# Fission yeast proteins captured by an alkyne-tagged NSF probe, with and without 100 µM free NSF competitor

Nitrogen signaling factor (NSF), the oxylipin 10(R)-hydroxy-8(Z)-octadecenoic acid, is a secreted signal that lets Schizosaccharomyces pombe populations adjust how they use nitrogen sources. An alkyne-tagged version of NSF was coupled to beads and incubated with whole-cell lysate to capture proteins that bind it. Pre-incubating the lysate with excess untagged NSF should block specific binders, so proteins that drop in the competed pull-down are candidate NSF interactors.

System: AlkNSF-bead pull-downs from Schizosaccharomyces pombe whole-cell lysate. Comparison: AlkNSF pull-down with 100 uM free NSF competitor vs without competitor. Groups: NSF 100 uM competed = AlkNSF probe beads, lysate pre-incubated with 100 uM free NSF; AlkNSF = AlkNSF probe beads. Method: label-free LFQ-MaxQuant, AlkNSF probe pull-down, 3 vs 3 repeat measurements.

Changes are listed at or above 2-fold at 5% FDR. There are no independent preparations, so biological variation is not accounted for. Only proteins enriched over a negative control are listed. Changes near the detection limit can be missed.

Of 868 proteins compared, none was higher and 2 lower in “NSF 100 uM competed” than in “AlkNSF”.

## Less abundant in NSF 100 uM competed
Gene,Accession,Description,Fold change,Replicates agreeing
myo51,O74805,Myosin-51,13-fold,3/3
ayr1,Q09851,NADPH-dependent 1-acyldihydroxyacetone phosphate reductase,10-fold,3/3

Ayr1, an NADPH-dependent 1-acyldihydroxyacetone phosphate reductase of lipid metabolism, is strongly reduced by free NSF, which points to specific binding of the probe. The class V myosin Myo51 also drops sharply. Binding was measured in lysate, so these proteins need not bind NSF directly. The replicates are technical repeats of pull-downs from lysate, not independent cultures.